## Drosophila melanogaster FI13205p (bs30c03.y1)

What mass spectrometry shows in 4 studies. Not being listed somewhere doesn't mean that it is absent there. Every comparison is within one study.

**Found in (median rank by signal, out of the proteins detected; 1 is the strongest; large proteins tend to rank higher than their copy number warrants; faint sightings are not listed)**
- testis  #82 of 5700 (1 study)
- female reproductive tract  #65 of 1700 (1 study)
- whole body  #680 of 4300 (2 studies, 520 to 840)